**Phosphorylation changes after 10 minutes of EGF in serum-starved parental MCF7 cells**

Parental MCF7 breast cancer cells were serum-starved for 24 hours and then stimulated with 5 nM epidermal growth factor (EGF) for 10 minutes, compared with unstimulated cells. EGF binds its receptor tyrosine kinase and rapidly switches on the RAS–RAF–MEK–ERK and PI3K–AKT–mTOR pathways. Phosphopeptides were enriched by iron-based metal affinity chromatography before measurement.

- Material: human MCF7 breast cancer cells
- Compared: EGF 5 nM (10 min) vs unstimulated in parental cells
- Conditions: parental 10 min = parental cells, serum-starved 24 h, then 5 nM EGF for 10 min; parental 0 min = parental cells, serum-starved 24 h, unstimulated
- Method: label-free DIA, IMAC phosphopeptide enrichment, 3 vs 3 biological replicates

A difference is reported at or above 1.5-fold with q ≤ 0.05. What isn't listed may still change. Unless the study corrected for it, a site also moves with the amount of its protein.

Of 11697 phosphorylation sites compared, 37 were higher and 2 lower in “parental 10 min” than in “parental 0 min”.

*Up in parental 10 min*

| symbol | residue | accession | protein | fold | consistent replicates | q |
| --- | --- | --- | --- | --- | --- | --- |
| COPB2 | T861 | P35606 | Coatomer subunit beta' | 470× | 2/2 | 0.01 |
| NUP153 | S614 | P49790 | Nuclear pore complex protein Nup153 | 97× | 3/3 | 0.04 |
| MAPK3 | T202 | P27361 | Mitogen-activated protein kinase 3 | 39× | 3/3 | 0.01 |
| MAPK3 | T207 | P27361 | Mitogen-activated protein kinase 3 | 39× | 3/3 | 0.01 |
| NELFA | T277 | Q9H3P2 | Negative elongation factor A | 36× | 3/3 | 0.02 |
| DDI2 | S194 | Q5TDH0 | Protein DDI1 homolog 2 | 29× | 3/3 | 0.01 |
| MAPK1 | T190 | P28482 | Mitogen-activated protein kinase 1 | 27× | 3/3 | 0.02 |
| MAPK1 | T185 | P28482 | Mitogen-activated protein kinase 1 | 27× | 3/3 | 0.02 |
| RPS6KB1 | T444 | P23443 | Ribosomal protein S6 kinase beta-1 | 27× | 3/3 | 0.03 |
| AHNAK | S135 | Q09666 | Neuroblast differentiation-associated protein AHNAK | 26× | 3/3 | 0.007 |
| MORC2 | S739 | Q9Y6X9 | ATPase MORC2 | 25× | 3/3 | 0.02 |
| RPS6KB1 | T252 | P23443 | Ribosomal protein S6 kinase beta-1 | 22× | 3/3 | 0.01 |
| PALLD | S893 | Q8WX93 | Palladin | 19× | 3/3 | 0.02 |
| CARMIL1 | S1291 | Q5VZK9 | F-actin-uncapping protein LRRC16A | 18× | 3/3 | 0.04 |
| FARSA | S301 | Q9Y285 | Phenylalanine--tRNA ligase alpha subunit | 18× | 3/3 | 0.02 |
| SLC9A1 | S703 | P19634 | Sodium/hydrogen exchanger 1 | 15× | 3/3 | 0.02 |
| FOXP4 | S291 | Q8IVH2 | Forkhead box protein P4 | 14× | 3/3 | 0.02 |
| GREB1 | S1127 | Q4ZG55 | Protein GREB1 | 14× | 3/3 | 0.02 |
| NCBP1 | S22 | Q09161 | Nuclear cap-binding protein subunit 1 | 13× | 3/3 | 0.02 |
| BAHD1 | S121 | Q8TBE0 | Bromo adjacent homology domain-containing 1 protein | 13× | 3/3 | 0.03 |
| GTF2F1 | T156 | P35269 | General transcription factor IIF subunit 1 | 12× | 3/3 | 0.02 |
| LARP1 | T376 | Q6PKG0 | La-related protein 1 | 11× | 3/3 | 0.03 |
| TNRC18 | S2771 | O15417 | Trinucleotide repeat-containing gene 18 protein | 10× | 3/3 | 0.04 |
| RAF1 | S642 | P04049 | RAF proto-oncogene serine/threonine-protein kinase | 9.7× | 3/3 | 0.05 |
| PTPDC1 | S438 | A2A3K4 | Protein tyrosine phosphatase domain-containing protein 1 | 8.7× | 3/3 | 0.04 |
| AHNAK | S5099 | Q09666 | Neuroblast differentiation-associated protein AHNAK | 8.2× | 3/3 | 0.03 |
| STMN1 | S25 | P16949 | Stathmin | 7.9× | 3/3 | 0.04 |
| ZC3HC1 | S354 | Q86WB0 | Zinc finger C3HC-type protein 1 | 7.7× | 3/3 | 0.04 |
| PHF14 | S835 | O94880 | PHD finger protein 14 | 6.8× | 3/3 | 0.04 |
| YBX1 | S102 | P67809 | Y-box-binding protein 1 | 6.5× | 3/3 | 0.02 |
| CTDSPL2 | S28 | Q05D32 | CTD small phosphatase-like protein 2 | 6.4× | 3/3 | 0.04 |
| RPS6KB1 | S427 | P23443 | Ribosomal protein S6 kinase beta-1 | 5.7× | 3/3 | 0.04 |
| POF1B | S98 | Q8WVV4 | Protein POF1B | 5.4× | 3/3 | 0.04 |
| PNN | S66 | Q9H307 | Pinin | 5× | 3/3 | 0.04 |
| AHCTF1 | S1232 | Q8WYP5 | Protein ELYS | 5× | 3/3 | 0.04 |
| KIF4A | S801 | O95239 | Chromosome-associated kinesin KIF4A | 4.7× | 3/3 | 0.05 |
| ACIN1 | S710 | Q9UKV3 | Apoptotic chromatin condensation inducer in the nucleus | 4.3× | 3/3 | 0.04 |

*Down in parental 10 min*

| symbol | residue | accession | name | fold | consistent replicates | q |
| --- | --- | --- | --- | --- | --- | --- |
| EEF2 | T59 | P13639 | Elongation factor 2 | 31× | 2/2 | 0.03 |
| ZNF318 | S89 and/or S91 | Q5VUA4 | Zinc finger protein 318 | 12× | 3/3 | 0.04 |

The response is dominated by the activation-loop sites of ERK1 (MAPK3) and ERK2 (MAPK1), together with S6 kinase 1 sites T252 and T444 and the ERK feedback site S642 on RAF1. Phosphorylation of EEF2 T59 falls, consistent with mTOR–S6K signalling relieving the inhibition of translation elongation.